Title: Mus musculus Rasl10b – Ras-like protein family member 10B [Q5SSG5]

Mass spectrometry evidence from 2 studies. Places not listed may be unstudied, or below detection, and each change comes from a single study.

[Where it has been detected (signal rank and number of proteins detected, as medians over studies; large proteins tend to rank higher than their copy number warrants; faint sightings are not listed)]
* femur; no. 1800 of 6200 (1 study)
* pelvis; no. 2000 of 6100 (1 study)
* forearm bone; no. 2200 of 6400 (1 study)
* intestine; no. 5000 of 8000 (1 study)